Evolved versus ancestral Desulfovibrio vulgaris and Methanococcus maripaludis cocultures (HR2 line, sample 300) (1 to 140 of 1125)

Desulfovibrio vulgaris passes hydrogen or formate to the methanogen Methanococcus maripaludis in a syntrophic partnership. A coculture line designated HR2, propagated from an ancestral coculture, was sampled at a point labelled 300 and compared with the ancestor. Both partners' proteins are measured together in whole-cell lysates, so a change can reflect regulation, mutation or a shift in how many cells of each species the culture holds.

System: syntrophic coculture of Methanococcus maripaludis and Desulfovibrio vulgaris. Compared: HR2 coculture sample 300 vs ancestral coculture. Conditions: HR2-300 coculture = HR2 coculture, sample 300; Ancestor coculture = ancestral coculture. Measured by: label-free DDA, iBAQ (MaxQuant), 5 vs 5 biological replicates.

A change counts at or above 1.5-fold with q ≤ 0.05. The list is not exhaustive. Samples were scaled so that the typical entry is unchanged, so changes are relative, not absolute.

Of 3044 proteins tested, 561 were higher and 564 lower in “HR2-300 coculture” than in “Ancestor coculture”.

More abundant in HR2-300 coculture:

| gene | description | matched species | factor | replicates agreeing |
| --- | --- | --- | --- | --- |
| DVU_2667 | Phosphate-binding protein | Nitratidesulfovibrio vulgaris | 710-fold | 5/5 |
| DVU_2800 | Heavy metal translocating P-type ATPase | Nitratidesulfovibrio vulgaris | 200-fold | 5/5 |
| DVU_1884 | Methyl-accepting chemotaxis protein | Nitratidesulfovibrio vulgaris | 150-fold | 5/5 |
| DVU_0410 | Uncharacterized protein | Nitratidesulfovibrio vulgaris | 120-fold | 5/5 |
| DVU_2444 | Flagellin | Nitratidesulfovibrio vulgaris | 82-fold | 5/5 |
| DVU_1441 | Flagellin | Nitratidesulfovibrio vulgaris | 71-fold | 5/5 |
| fmdA | Formylmethanofuran dehydrogenase, subunit A | Methanococcus maripaludis | 52-fold | 5/5 |
| DVU_1670 | UPF0033 domain-containing protein | Nitratidesulfovibrio vulgaris | 42-fold | 5/5 |
| DVU_2540 | 2-hydroxyglutaryl-CoA dehydratase, D-component | Nitratidesulfovibrio vulgaris | 41-fold | 5/5 |
| pstS | Phosphate-binding protein | Nitratidesulfovibrio vulgaris | 39-fold | 5/5 |
| DVU_2752 | Rhodanese-like domain protein | Nitratidesulfovibrio vulgaris | 37-fold | 5/5 |
| DVU_1621 | Uncharacterized protein | Nitratidesulfovibrio vulgaris | 37-fold | 3/3 |
| DVU_1959 | EAL domain/GGDEF domain protein | Nitratidesulfovibrio vulgaris | 36-fold | 5/5 |
| DVU_2082 | Flagellin | Nitratidesulfovibrio vulgaris | 34-fold | 5/5 |
| MMP0500 | Iron-sulfur flavoprotein-related | Methanococcus maripaludis | 31-fold | 5/5 |
| MMP0182 | Uncharacterized protein | Methanococcus maripaludis | 31-fold | 5/5 |
| dsvC | Sulfite reductase, dissimilatory-type subunit gamma | Nitratidesulfovibrio vulgaris | 27-fold | 5/5 |
| DVU_1765 | ThiH protein, putative | Nitratidesulfovibrio vulgaris | 26-fold | 5/5 |
| fdhA2 | F420-dependent formate dehydrogenase 2 subunit alpha | Methanococcus maripaludis | 26-fold | 5/5 |
| DVU_0440 | UPF0597 protein DVU_0440 | Nitratidesulfovibrio vulgaris | 23-fold | 5/5 |
| DVU_2501 | Cell division protein FtsQ, putative | Nitratidesulfovibrio vulgaris | 22-fold | 5/5 |
| DVU_2379 | Peptidase, M16 family, putative | Nitratidesulfovibrio vulgaris | 20-fold | 5/5 |
| DVU_3161 | ABC transporter, ATP-binding protein | Nitratidesulfovibrio vulgaris | 19-fold | 5/5 |
| DVU_1962 | Methyl-accepting chemotaxis protein | Nitratidesulfovibrio vulgaris | 19-fold | 5/5 |
| DVU_1863 | Flagellar synthesis regulator FleN, putative | Nitratidesulfovibrio vulgaris | 18-fold | 5/5 |
| MMP1183 | Iron ABC transporter ATPase subunit | Methanococcus maripaludis | 17-fold | 5/5 |
| DVU_3004 | Radical SAM domain protein | Nitratidesulfovibrio vulgaris | 17-fold | 5/5 |
| MMP0916 | PRC domain-containing protein | Methanococcus maripaludis | 16-fold | 5/5 |
| DVU_0273 | Porin | Nitratidesulfovibrio vulgaris | 16-fold | 5/5 |
| MMP0479 | Uncharacterized protein | Methanococcus maripaludis | 15-fold | 5/5 |
| DVU_2680 | Flavodoxin | Nitratidesulfovibrio vulgaris | 15-fold | 5/5 |
| DVU_1073 | Conserved domain protein | Nitratidesulfovibrio vulgaris | 14-fold | 5/5 |
| DVU_3335 | Histidine kinase | Nitratidesulfovibrio vulgaris | 13-fold | 5/5 |
| flgM | Anti-sigma-28 factor | Nitratidesulfovibrio vulgaris | 13-fold | 5/5 |
| DVU_0430 | Ech hydrogenase, subunit EchE, putative | Nitratidesulfovibrio vulgaris | 12-fold | 5/5 |

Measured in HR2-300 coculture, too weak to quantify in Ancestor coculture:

| symbol | protein | organism | replicates detected |
| --- | --- | --- | --- |
| DVU_0359 | HesB-like domain | Nitratidesulfovibrio vulgaris | 5/5 |
| flgE | Flagellar hook protein FlgE | Nitratidesulfovibrio vulgaris | 5/5 |
| birA | Bifunctional ligase/repressor BirA | Nitratidesulfovibrio vulgaris | 5/5 |
| DVU_0519 | Flagellar hook-associated protein 1 | Nitratidesulfovibrio vulgaris | 5/5 |
| DVU_0307 | Flagellar hook protein FlgE | Nitratidesulfovibrio vulgaris | 5/5 |
| modA | Molybdenum ABC transporter, periplasmic molybdenum-binding protein | Nitratidesulfovibrio vulgaris | 5/5 |
| DVU_1854 | Uncharacterized protein | Nitratidesulfovibrio vulgaris | 5/5 |
| cheW-3 | Chemotaxis protein CheW | Nitratidesulfovibrio vulgaris | 5/5 |
| ehaF | Energy-converting hydrogenase A subunit F | Methanococcus maripaludis | 5/5 |
| DVU_1442 | Flagellin FlaG, putative | Nitratidesulfovibrio vulgaris | 4/5 |
| MMP0948 | Uncharacterized protein | Methanococcus maripaludis | 5/5 |
| DVU_2380 | ABC transporter, ATP-binding protein | Nitratidesulfovibrio vulgaris | 5/5 |
| flgG | Flagellar basal-body rod protein FlgG | Nitratidesulfovibrio vulgaris | 5/5 |
| DVU_2479 | Phosphate transport system permease protein PstA | Nitratidesulfovibrio vulgaris | 5/5 |
| MMP0359 | Glycosyl transferase, family 2 | Methanococcus maripaludis | 5/5 |
| MMP0035 | ATP-grasp domain-containing protein | Methanococcus maripaludis | 4/5 |
| pstC | Phosphate transport system permease protein | Nitratidesulfovibrio vulgaris | 5/5 |
| birA | Biotin--protein ligase | Methanococcus maripaludis | 5/5 |
| DVU_0226 | Uncharacterized protein | Nitratidesulfovibrio vulgaris | 5/5 |
| flgD | Basal-body rod modification protein FlgD | Nitratidesulfovibrio vulgaris | 5/5 |
| MMP1087 | MoaA/NifB/PqqE/SkfB family radical SAM enzyme | Methanococcus maripaludis | 4/5 |
| MMP0892 | Acetyltransferase related protein | Methanococcus maripaludis | 5/5 |
| DVU_2338 | DNA repair protein, HhH-GPD family | Nitratidesulfovibrio vulgaris | 4/5 |
| DVU_0532 | Protein DVU_0532 | Nitratidesulfovibrio vulgaris | 5/5 |
| DVU_3073 | Conserved domain protein | Nitratidesulfovibrio vulgaris | 4/5 |
| MMP0911 | Related to iron-sulfur flavoprotein of Methanosarcina thermophila | Methanococcus maripaludis | 4/5 |
| DVU_2994 | Glycosyl transferase, group 2 family protein | Nitratidesulfovibrio vulgaris | 5/5 |
| MMP0425 | LUD_dom domain-containing protein | Methanococcus maripaludis | 5/5 |
| DVU_0738 | Substrate-binding protein, putative | Nitratidesulfovibrio vulgaris | 5/5 |
| DVU_2664 | Phosphate ABC transporter, ATP-binding protein, putative | Nitratidesulfovibrio vulgaris | 5/5 |
| MMP1193 | Uncharacterized protein | Methanococcus maripaludis | 5/5 |
| MMP1027 | Uncharacterized protein | Methanococcus maripaludis | 4/5 |
| DVU_1339 | Lipoprotein, putative | Nitratidesulfovibrio vulgaris | 5/5 |
| MMP1234 | Conserved hypothetical membrane related protein | Methanococcus maripaludis | 4/5 |
| cbiC | Precorrin-8X methylmutase CbiC/CobH | Methanococcus maripaludis | 4/5 |

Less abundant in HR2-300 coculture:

| gene | protein name | matched species | factor | replicates agreeing |
| --- | --- | --- | --- | --- |
| aprA | Adenylyl-sulphate reductase, alpha subunit | Nitratidesulfovibrio vulgaris | 5200-fold | 5/5 |
| katA | Catalase | Nitratidesulfovibrio vulgaris | 310-fold | 5/5 |
| sat | Sulfate adenylyltransferase | Nitratidesulfovibrio vulgaris | 120-fold | 5/5 |
| DVUA0108 | Uncharacterized protein | Nitratidesulfovibrio vulgaris | 85-fold | 5/5 |
| rpm | Transcription elongation factor IIS/RNA polymerase subunit homolog | Methanococcus maripaludis | 75-fold | 5/5 |
| aprB | Adenylylsulphate reductase, beta subunit | Nitratidesulfovibrio vulgaris | 66-fold | 5/5 |
| DVUA0074 | Sulfotransferase family protein | Nitratidesulfovibrio vulgaris | 62-fold | 4/4 |
| MMP0756 | 5-methylcytosine-specific restriction enzyme subunit McrC | Methanococcus maripaludis | 57-fold | 4/4 |
| DVUA0132 | CRISPR-associated protein, TM1801 family | Nitratidesulfovibrio vulgaris | 42-fold | 5/5 |
| DVU_2747 | Uncharacterized protein | Nitratidesulfovibrio vulgaris | 37-fold | 5/5 |
| MMP0104 | Polyferredoxin | Methanococcus maripaludis | 37-fold | 5/5 |
| DVUA0110 | Type III secretion system target, YopB family | Nitratidesulfovibrio vulgaris | 30-fold | 2/2 |
| DVU_0850 | Heterodisulfide reductase, transmembrane subunit, putative | Nitratidesulfovibrio vulgaris | 28-fold | 5/5 |
| DVU_2833 | Uncharacterized protein | Nitratidesulfovibrio vulgaris | 25-fold | 3/3 |
| DVU_1545 | Hemolysin-type calcium-binding repeat/calx-beta domain protein | Nitratidesulfovibrio vulgaris | 23-fold | 2/2 |
| DVU_0848 | Heterodisulfide reductase, putative | Nitratidesulfovibrio vulgaris | 20-fold | 5/5 |
| DVU_0645 | Methyl-accepting chemotaxis protein | Nitratidesulfovibrio vulgaris | 20-fold | 5/5 |
| DVU_1768 | GTP-binding protein | Nitratidesulfovibrio vulgaris | 20-fold | 4/4 |
| MMP0759 | Putative lmo0304 | Methanococcus maripaludis | 20-fold | 5/5 |
| DVU_0851 | Uncharacterized protein | Nitratidesulfovibrio vulgaris | 19-fold | 5/5 |
| DVUA0145 | Conserved domain protein | Nitratidesulfovibrio vulgaris | 19-fold | 5/5 |
| DVU_2836 | HTH cro/C1-type domain-containing protein | Nitratidesulfovibrio vulgaris | 19-fold | 2/2 |
| DVU_2838 | HDc domain-containing protein | Nitratidesulfovibrio vulgaris | 18-fold | 5/5 |
| DVU_0849 | Heterodisulfide reductase, iron-sulfur-binding subunit, putative | Nitratidesulfovibrio vulgaris | 17-fold | 5/5 |
| DVU_2577 | DNA-binding response regulator, LuxR family | Nitratidesulfovibrio vulgaris | 17-fold | 5/5 |
| DVU_2105 | Uncharacterized protein | Nitratidesulfovibrio vulgaris | 16-fold | 5/5 |
| DVUA0071 | Glycosyl transferase, group 1/2 family protein | Nitratidesulfovibrio vulgaris | 15-fold | 3/3 |
| ilvB-1 | Acetolactate synthase | Nitratidesulfovibrio vulgaris | 15-fold | 2/2 |
| MMP1681 | Phosphoadenosine phosphosulfate reductase | Methanococcus maripaludis | 15-fold | 5/5 |
| DVUA0126 | Tir chaperone family protein | Nitratidesulfovibrio vulgaris | 14-fold | 2/2 |
| MMP1704 | Conserved hypothetical archeal protein | Methanococcus maripaludis | 13-fold | 5/5 |
| MMP1603 | Ferredoxin | Methanococcus maripaludis | 13-fold | 4/4 |
| DVU_1541 | Uncharacterized protein | Nitratidesulfovibrio vulgaris | 13-fold | 4/4 |
| MMP0754 | Shedu protein SduA C-terminal domain-containing protein | Methanococcus maripaludis | 12-fold | 5/5 |
| DVU_2440 | Uncharacterized protein | Nitratidesulfovibrio vulgaris | 11-fold | 5/5 |

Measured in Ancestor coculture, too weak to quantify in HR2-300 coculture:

| gene name | protein | organism | replicates detected |
| --- | --- | --- | --- |
| DVU_0799 | Porin | Nitratidesulfovibrio vulgaris | 5/5 |
| DVUA0116 | Tetratricopeptide repeat protein | Nitratidesulfovibrio vulgaris | 5/5 |
| DVUA0075 | Radical SAM domain protein | Nitratidesulfovibrio vulgaris | 5/5 |
| DVUA0002 | ParA family protein | Nitratidesulfovibrio vulgaris | 5/5 |
| DVUA0006 | Magnesium transporter MgtE, putative | Nitratidesulfovibrio vulgaris | 5/5 |
| DVUA0114 | Uncharacterized protein | Nitratidesulfovibrio vulgaris | 5/5 |
| DVU_0361 | Acetolactate synthase | Nitratidesulfovibrio vulgaris | 5/5 |
| MMP0637 | Transcriptional regulator, ArsR family member | Methanococcus maripaludis | 5/5 |
| MMP0194 | DUF2202 domain-containing protein | Methanococcus maripaludis | 5/5 |
| Q72WL6 | asparagine synthase (glutamine-hydrolyzing), putative (plasmid) | Nitratidesulfovibrio vulgaris | 5/5 |
| DVU_1002 | Conserved domain protein | Nitratidesulfovibrio vulgaris | 4/5 |
| sctC | Type 3 secretion system secretin | Nitratidesulfovibrio vulgaris | 5/5 |
| cbiM | Putative cobalt transport protein CbiM | Methanococcus maripaludis | 5/5 |
| MMP0476 | Addiction module RelE/StbE family toxin | Methanococcus maripaludis | 4/5 |
| DVU_0260 | Response regulator | Nitratidesulfovibrio vulgaris | 5/5 |
| DVUA0123 | Anti-sigma factor antagonist | Nitratidesulfovibrio vulgaris | 5/5 |
| DVUA0003 | Uncharacterized protein | Nitratidesulfovibrio vulgaris | 5/5 |
| DVU_0688 | Uncharacterized protein | Nitratidesulfovibrio vulgaris | 5/5 |
| DVUA0120 | Type III secretion protein, putative | Nitratidesulfovibrio vulgaris | 5/5 |
| MMP0235 | Uncharacterized protein | Methanococcus maripaludis | 5/5 |
| MMP0374 | PINc domain-containing protein | Methanococcus maripaludis | 4/5 |
| MMP0685 | SAM (And some other nucleotide) binding motif:N-6 Adenine-specific DNA methylase | Methanococcus maripaludis | 4/5 |
| livF | High-affinity branched-chain amino acid ABC transporter, ATP-binding protein | Nitratidesulfovibrio vulgaris | 5/5 |
| MMP1065 | Conserved hypothetical archaeal protein | Methanococcus maripaludis | 4/5 |
| rnfE | Ion-translocating oxidoreductase complex subunit E | Nitratidesulfovibrio vulgaris | 4/5 |
| DVUA0004 | DNA-binding protein HU, putative | Nitratidesulfovibrio vulgaris | 4/5 |
| DVUA0130 | CRISPR-associated protein, CT1134 family | Nitratidesulfovibrio vulgaris | 5/5 |
| DVU_1478 | Uncharacterized protein | Nitratidesulfovibrio vulgaris | 4/5 |
| chrB | ChrB protein | Nitratidesulfovibrio vulgaris | 4/5 |
| DVU_0612 | STAS domain protein | Nitratidesulfovibrio vulgaris | 5/5 |
| DVU_2423 | Transcriptional regulator, putative | Nitratidesulfovibrio vulgaris | 4/5 |
| MMP0296 | Conserved hypothetical archaeal protein | Methanococcus maripaludis | 5/5 |
| DVU_0374 | Pyruvate ferredoxin/flavodoxin oxidoreductase family protein | Nitratidesulfovibrio vulgaris | 4/5 |
| DVUA0082 | Site-specific recombinase, phage integrase family | Nitratidesulfovibrio vulgaris | 5/5 |
| kdpB | Potassium-transporting ATPase ATP-binding subunit | Nitratidesulfovibrio vulgaris | 4/5 |

In the evolved coculture, sulfate-reduction enzymes of D. vulgaris fall sharply: adenylyl-sulfate reductase alpha and beta, and sulfate adenylyltransferase. Many proteins encoded on the bacterium's DVUA-tagged megaplasmid, including type III secretion components, are lower or not detected. Flagellins, flagellar hook proteins, several chemotaxis receptors and phosphate-binding proteins rise.